Title: Sulfuric acid

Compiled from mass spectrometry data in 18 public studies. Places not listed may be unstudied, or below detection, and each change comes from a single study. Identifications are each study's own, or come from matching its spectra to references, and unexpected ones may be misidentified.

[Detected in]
liver (Mus musculus)	3 studies
blood plasma (Mus musculus)	2 studies
kidney (Mus musculus)	2 studies
blood serum (Mus musculus)	2 studies
hypocotyl explant (Brassica napus)	1 study
duodenum (Canis lupus familiaris)	1 study
ileum (Canis lupus familiaris)	1 study
colon (Canis lupus familiaris)	1 study
cultured cells (Escherichia coli)	1 study
blood plasma (Homo sapiens)	1 study
liver (Homo sapiens)	1 study
juvenile (Metacarcinus magister)	1 study
lung (Mus musculus)	1 study
bone marrow-derived macrophages (Mus musculus)	1 study
cecal contents (Mus musculus with Clostridium sporogenes)	1 study
feces (Mus musculus with Clostridium sporogenes)	1 study
urine (Mus musculus)	1 study
brain (Mus musculus)	1 study
embryonic liver (Mus musculus)	1 study
embryonic cerebrospinal fluid (Mus musculus)	1 study
duodenum (Rattus norvegicus)	1 study
ileum (Rattus norvegicus)	1 study
esophageal epithelium (Rattus norvegicus)	1 study
urine (Rattus norvegicus)	1 study
cultured cells (Saccharomyces cerevisiae)	1 study